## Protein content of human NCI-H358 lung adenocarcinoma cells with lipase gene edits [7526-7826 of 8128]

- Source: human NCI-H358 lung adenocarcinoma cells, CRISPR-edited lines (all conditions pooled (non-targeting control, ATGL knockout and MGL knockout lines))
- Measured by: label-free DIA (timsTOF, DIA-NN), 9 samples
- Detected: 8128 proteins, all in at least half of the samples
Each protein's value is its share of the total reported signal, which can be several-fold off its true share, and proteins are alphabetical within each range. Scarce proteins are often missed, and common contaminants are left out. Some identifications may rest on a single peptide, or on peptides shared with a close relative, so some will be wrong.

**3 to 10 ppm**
- AASS – Alpha-aminoadipic semialdehyde synthase, mitochondrial
- ABCB10 – ATP-binding cassette sub-family B member 10, mitochondrial
- ABCC10 – ATP-binding cassette sub-family C member 10
- ABHD17B – Alpha/beta hydrolase domain-containing protein 17B
- ABLIM3 – Actin-binding LIM protein 3
- ACAP3 – Arf-GAP with coiled-coil, ANK repeat and PH domain-containing protein 3
- ACP5 – Tartrate-resistant acid phosphatase type 5
- ADCY3 – Adenylate cyclase type 3
- ADGRL1 – Adhesion G protein-coupled receptor L1
- AGPAT4 – 1-acyl-sn-glycerol-3-phosphate acyltransferase delta
- AIG1 – Androgen-induced gene 1 protein
- ALAS1 – 5-aminolevulinate synthase, non-specific, mitochondrial
- ANAPC11 – Anaphase-promoting complex subunit 11
- ANKS6 – Ankyrin repeat and SAM domain-containing protein 6
- ANXA6 – Annexin A6
- APC – Adenomatous polyposis coli protein
- APPL2 – DCC-interacting protein 13-beta
- AREL1 – Apoptosis-resistant E3 ubiquitin protein ligase 1
- ARHGAP42 – Rho GTPase-activating protein 42
- ARHGEF35 – Rho guanine nucleotide exchange factor 35
- ARHGEF4 – Rho guanine nucleotide exchange factor 4
- ARL4A – ADP-ribosylation factor-like protein 4A
- ARR3 – Arrestin-C
- AS3MT – Arsenite methyltransferase
- ASB7 – Ankyrin repeat and SOCS box protein 7
- ASH1L – Histone-lysine N-methyltransferase ASH1L
- ASTE1 – Single-strand DNA endonuclease ASTE1
- ATF2 – Cyclic AMP-dependent transcription factor ATF-2
- ATF6 – Cyclic AMP-dependent transcription factor ATF-6 alpha
- B3GNTL1 – Queuosine-tRNA galactosyltransferase
- B4GALT7 – Beta-1,4-galactosyltransferase 7
- BACH1 – Transcription regulator protein BACH1
- BBS1 – BBSome complex member BBS1
- BBS4 – BBSome complex member BBS4
- BCL2L11 – Bcl-2-like protein 11
- BLMH – Bleomycin hydrolase
- BLTP3A – Bridge-like lipid transfer protein family member 3A
- BMAL1 – Basic helix-loop-helix ARNT-like protein 1
- BRF2 – Transcription factor IIIB 50 kDa subunit
- BRI3 – Membrane protein BRI3
- C11orf52 – Uncharacterized protein C11orf52
- C2CD3 – C2 domain-containing protein 3
- C3orf38 – Uncharacterized protein C3orf38
- C4orf46 – Renal cancer differentiation gene 1 protein
- C5orf63 – Glutaredoxin-like protein C5orf63
- CCDC120 – Coiled-coil domain-containing protein 120
- CCDC28A – Coiled-coil domain-containing protein 28A
- CCDC28B – Coiled-coil domain-containing protein 28B
- CCDC82 – Coiled-coil domain-containing protein 82
- CDC42BPA – Serine/threonine-protein kinase MRCK alpha
- CEP104 – Centrosomal protein of 104 kDa
- CEP152 – Centrosomal protein of 152 kDa
- CEP290 – Centrosomal protein of 290 kDa
- CEP63 – Centrosomal protein of 63 kDa
- CEP95 – Centrosomal protein of 95 kDa
- CHPT1 – Cholinephosphotransferase 1
- CIBAR1 – CBY1-interacting BAR domain-containing protein 1
- CISD3 – CDGSH iron-sulfur domain-containing protein 3, mitochondrial
- CLCN7 – H(+)/Cl(-) exchange transporter 7
- CLGN – Calmegin
- CLUAP1 – Clusterin-associated protein 1
- COL5A1 – Collagen alpha-1(V) chain
- COL7A1 – Collagen alpha-1(VII) chain
- CPN1 – Carboxypeptidase N catalytic chain
- CRACD – Capping protein-inhibiting regulator of actin dynamics
- CRACDL – CRACD-like protein
- CRIM1 – Cysteine-rich motor neuron 1 protein
- CRTC3 – CREB-regulated transcription coactivator 3
- CSNK1G2 – Casein kinase I isoform gamma-2
- CTF1 – Cardiotrophin-1
- CTSH – Pro-cathepsin H
- CTSS – Cathepsin S
- DCUN1D4 – DCN1-like protein 4
- DGKH – Diacylglycerol kinase eta
- DGKQ – Diacylglycerol kinase theta
- DGKZ – Diacylglycerol kinase zeta
- DOCK1 – Dedicator of cytokinesis protein 1
- DOCK4 – Dedicator of cytokinesis protein 4
- DOLPP1 – Dolichyldiphosphatase 1
- DTWD1 – tRNA-uridine aminocarboxypropyltransferase 1
- DYRK2 – Dual specificity tyrosine-phosphorylation-regulated kinase 2
- EAF1 – ELL-associated factor 1
- EID1 – EP300-interacting inhibitor of differentiation 1
- EPC1 – Enhancer of polycomb homolog 1
- EURL – Protein EURL homolog
- FAAH2 – Fatty-acid amide hydrolase 2
- FAM118A – Protein FAM118A
- FAM135A – Protein FAM135A
- FAM161A – Protein FAM161A
- FAM200C – Protein FAM200C
- FAM219B – Protein FAM219B
- FANCE – Fanconi anemia group E protein
- FAS – Tumor necrosis factor receptor superfamily member 6
- FBXW2 – F-box/WD repeat-containing protein 2
- FDX2 – Ferredoxin-2, mitochondrial
- FEM1C – Protein fem-1 homolog C
- FGFRL1 – Fibroblast growth factor receptor-like 1
- FIRRM – FIGNL1-interacting regulator of recombination and mitosis
- FOXJ2 – Forkhead box protein J2
- FSD1 – Fibronectin type III and SPRY domain-containing protein 1
- FUT5 – 4-galactosyl-N-acetylglucosaminide 3-alpha-L-fucosyltransferase FUT5
- G2E3 – G2/M phase-specific E3 ubiquitin-protein ligase
- GBA2 – Non-lysosomal glucosylceramidase
- GIPC2 – PDZ domain-containing protein GIPC2
- GPAM – Glycerol-3-phosphate acyltransferase 1, mitochondrial
- GPATCH2L – G patch domain-containing protein 2-like
- GPR35 – G-protein coupled receptor 35
- GPSM2 – G-protein-signaling modulator 2
- GPX3 – Glutathione peroxidase 3
- GRID2 – Glutamate receptor ionotropic, delta-2
- HSP90AA2P – Heat shock protein HSP 90-alpha A2
- HSP90B2P – Putative endoplasmin-like protein
- ID4 – DNA-binding protein inhibitor ID-4
- IFT80 – Intraflagellar transport protein 80 homolog
- IRF7 – Interferon regulatory factor 7
- ITFG2 – KICSTOR complex protein ITFG2
- ITGA1 – Integrin alpha-1
- JMJD1C – Probable JmjC domain-containing histone demethylation protein 2C
- JRK – Jerky protein homolog
- KANSL3 – KAT8 regulatory NSL complex subunit 3
- KAT14 – Cysteine-rich protein 2-binding protein
- KBTBD7 – Kelch repeat and BTB domain-containing protein 7
- KDELR2 – ER lumen protein-retaining receptor 2
- KIAA0586 – Protein TALPID3
- KIF18A – Kinesin-like protein KIF18A
- KLF12 – Krueppel-like factor 12
- KMT5A – N-lysine methyltransferase KMT5A
- KMT5C – Histone-lysine N-methyltransferase KMT5C
- KXD1 – KxDL motif-containing protein 1
- LBH – Protein LBH
- LCOR – Ligand-dependent corepressor
- LIG4 – DNA ligase 4
- LIPE – Hormone-sensitive lipase
- LIPH – Lipase member H
- LIPT1 – Lipoyl amidotransferase LIPT1, mitochondrial
- LNX1 – E3 ubiquitin-protein ligase LNX
- LNX2 – Ligand of Numb protein X 2
- LRP6 – Low-density lipoprotein receptor-related protein 6
- LRRCC1 – Leucine-rich repeat and coiled-coil domain-containing protein 1
- LTO1 – Protein LTO1 homolog
- LYSMD3 – LysM and putative peptidoglycan-binding domain-containing protein 3
- MAML1 – Mastermind-like protein 1
- MAN2A2 – Alpha-mannosidase 2x
- MAP4K3 – Mitogen-activated protein kinase kinase kinase kinase 3
- MAST3 – Microtubule-associated serine/threonine-protein kinase 3
- MBOAT1 – Membrane-bound glycerophospholipid O-acyltransferase 1
- MCOLN1 – Mucolipin-1
- MDFIC – MyoD family inhibitor domain-containing protein
- MED11 – Mediator of RNA polymerase II transcription subunit 11
- METTL15 – 12S rRNA N(4)-cytidine methyltransferase METTL15
- METTL21A – Protein N-lysine methyltransferase METTL21A
- MITF – Microphthalmia-associated transcription factor
- MLLT10 – Protein AF-10
- MPZL3 – Myelin protein zero-like protein 3
- MRS2 – Magnesium transporter MRS2 homolog, mitochondrial
- MSANTD2 – Myb/SANT-like DNA-binding domain-containing protein 2
- MSL3B – MSL complex subunit 3B
- MST1 – Hepatocyte growth factor-like protein
- MTBP – Mdm2-binding protein
- MUL1 – Mitochondrial ubiquitin ligase activator of NFKB 1
- MYO3B – Myosin-IIIb
- NCOA7 – Nuclear receptor coactivator 7
- NDUFAF6 – NADH dehydrogenase (ubiquinone) complex I, assembly factor 6
- NEIL2 – Endonuclease 8-like 2
- NEU3 – Sialidase-3
- NFAT5 – Nuclear factor of activated T-cells 5
- NIBAN1 – Protein Niban 1
- NKIRAS1 – NF-kappa-B inhibitor-interacting Ras-like protein 1
- NLRP1 – NACHT, LRR and PYD domains-containing protein 1
- NOTCH1 – Neurogenic locus notch homolog protein 1
- NRG1 – Pro-neuregulin-1, membrane-bound isoform
- NSUN3 – tRNA (cytosine(34)-C(5))-methyltransferase, mitochondrial
- ODC1 – Ornithine decarboxylase
- ODF2 – Outer dense fiber protein 2
- OSBPL6 – Oxysterol-binding protein-related protein 6
- OXLD1 – Oxidoreductase-like domain-containing protein 1
- P2RY2 – P2Y purinoceptor 2
- PALB2 – Partner and localizer of BRCA2
- PCDHB15 – Protocadherin beta-15
- PCDHGA10 – Protocadherin gamma-A10
- PCGF1 – Polycomb group RING finger protein 1
- PCNX3 – Pecanex-like protein 3
- PDLIM3 – PDZ and LIM domain protein 3
- PDZD8 – PDZ domain-containing protein 8
- PEX16 – Peroxisomal membrane protein PEX16
- PEX26 – Peroxisome assembly protein 26
- PGAP1 – GPI inositol-deacylase
- PHACTR2 – Phosphatase and actin regulator 2
- PHETA2 – Sesquipedalian-2
- PHF20 – PHD finger protein 20
- PIGM – GPI alpha-1,4-mannosyltransferase I, catalytic subunit
- PIP4P2 – Type 2 phosphatidylinositol 4,5-bisphosphate 4-phosphatase
- PLXNA3 – Plexin-A3
- POLI – DNA polymerase iota
- POLR3GL – DNA-directed RNA polymerase III subunit RPC7-like
- PPM1D – Protein phosphatase 1D
- PPP1R9A – Neurabin-1
- PPP2R3B – Serine/threonine-protein phosphatase 2A regulatory subunit B'' subunit beta
- PRKACG – cAMP-dependent protein kinase catalytic subunit gamma
- PROSER1 – Proline and serine-rich protein 1
- PRPF40B – Pre-mRNA-processing factor 40 homolog B
- PSMB10 – Proteasome subunit beta type-10
- PTPDC1 – Protein tyrosine phosphatase domain-containing protein 1
- PTPN18 – Tyrosine-protein phosphatase non-receptor type 18
- PWWP2B – PWWP domain-containing protein 2B
- RAB5IF – GEL complex subunit OPTI
- RASSF7 – Ras association domain-containing protein 7
- RIMOC1 – RAB7A-interacting MON1-CCZ1 complex subunit 1
- RNASE4 – Ribonuclease 4
- RNASEL – 2-5A-dependent ribonuclease
- RNF167 – E3 ubiquitin-protein ligase RNF167
- RPP14 – Ribonuclease P protein subunit p14
- RTTN – Rotatin
- SACS – Sacsin
- SAMD12 – Sterile alpha motif domain-containing protein 12
- SAMD13 – Sterile alpha motif domain-containing protein 13
- SARAF – Store-operated calcium entry-associated regulatory factor
- SASH1 – SAM and SH3 domain-containing protein 1
- SBF2 – Myotubularin-related protein 13
- SCLT1 – Sodium channel and clathrin linker 1
- SECISBP2L – Selenocysteine insertion sequence-binding protein 2-like
- SELENOI – Ethanolaminephosphotransferase 1
- SEMA4D – Semaphorin-4D
- SENP7 – Sentrin-specific protease 7
- SENP8 – Sentrin-specific protease 8
- SEPTIN3 – Neuronal-specific septin-3
- SFMBT1 – Scm-like with four MBT domains protein 1
- SFXN5 – Sideroflexin-5
- SGO1 – Shugoshin 1
- SHROOM1 – Protein Shroom1
- SHROOM2 – Protein Shroom2
- SLC12A6 – Solute carrier family 12 member 6
- SLC17A5 – Sialin
- SLC25A29 – Mitochondrial basic amino acids transporter
- SLC25A40 – Mitochondrial glutathione transporter SLC25A40
- SLC35C2 – Solute carrier family 35 member C2
- SLC38A2 – Sodium-coupled neutral amino acid symporter 2
- SLC9A7 – Sodium/hydrogen exchanger 7
- SLX4 – Structure-specific endonuclease subunit SLX4
- SMG6 – Telomerase-binding protein EST1A
- SMIM26 – Small integral membrane protein 26
- SMPD1 – Sphingomyelin phosphodiesterase
- SNCA – Alpha-synuclein
- SNRNP48 – U11/U12 small nuclear ribonucleoprotein 48 kDa protein
- SORBS1 – Sorbin and SH3 domain-containing protein 1
- SOWAHC – Ankyrin repeat domain-containing protein SOWAHC
- SOX13 – Transcription factor SOX-13
- SOX5 – Transcription factor SOX-5
- SPACA9 – Sperm acrosome-associated protein 9
- STK32C – Serine/threonine-protein kinase 32C
- STON2 – Stonin-2
- SVBP – Small vasohibin-binding protein
- SYCE1 – Synaptonemal complex central element protein 1
- SZT2 – KICSTOR complex protein SZT2
- TATDN3 – Deoxyribonuclease TATDN3
- TBC1D14 – TBC1 domain family member 14
- TEDC2 – Tubulin epsilon and delta complex protein 2
- TENT2 – Poly(A) RNA polymerase GLD2
- TESMIN – Tesmin
- THUMPD2 – U6 snRNA (guanine-N(2))-methyltransferase THUMPD2
- TMEM102 – Transmembrane protein 102
- TMEM138 – Transmembrane protein 138
- TMEM168 – Transmembrane protein 168
- TMEM248 – Transmembrane protein 248
- TMEM44 – Transmembrane protein 44
- TMTC2 – Protein O-mannosyl-transferase TMTC2
- TNFRSF10D – Tumor necrosis factor receptor superfamily member 10D
- TNK1 – Non-receptor tyrosine-protein kinase TNK1
- TNK2 – Activated CDC42 kinase 1
- TRAF1 – TNF receptor-associated factor 1
- TRIM37 – E3 ubiquitin-protein ligase TRIM37
- TRIM41 – E3 ubiquitin-protein ligase TRIM41
- TRIM44 – Tripartite motif-containing protein 44
- TRIM46 – Tripartite motif-containing protein 46
- TSPAN5 – Tetraspanin-5
- TTC12 – Tetratricopeptide repeat protein 12
- TTC33 – Tetratricopeptide repeat protein 33
- TUBB8 – Tubulin beta-8 chain
- USP6NL – USP6 N-terminal-like protein
- VWA1 – von Willebrand factor A domain-containing protein 1
- WDR35 – WD repeat-containing protein 35
- WEE1 – Wee1-like protein kinase
- WNK3 – Serine/threonine-protein kinase WNK3
- WWC1 – Protein KIBRA
- YJU2B – Probable splicing factor YJU2B
- ZBED4 – Zinc finger BED domain-containing protein 4
- ZBED5 – Zinc finger BED domain-containing protein 5
- ZBTB1 – Zinc finger and BTB domain-containing protein 1
- ZCCHC17 – Zinc finger CCHC domain-containing protein 17
- ZFYVE1 – Zinc finger FYVE domain-containing protein 1
- ZHX3 – Zinc fingers and homeoboxes protein 3
- ZNF292 – Zinc finger protein 292
- ZNF667 – Zinc finger protein 667
- ZNF691 – Zinc finger protein 691
- ZNF718 – Zinc finger protein 718
- ZNF740 – Zinc finger protein 740
- ZNF770 – Zinc finger protein 770
- ZNF865 – Zinc finger protein 865
- ZNF93 – Zinc finger protein 93
- ZNRF1 – E3 ubiquitin-protein ligase ZNRF1
- ZSWIM9 – Uncharacterized protein ZSWIM9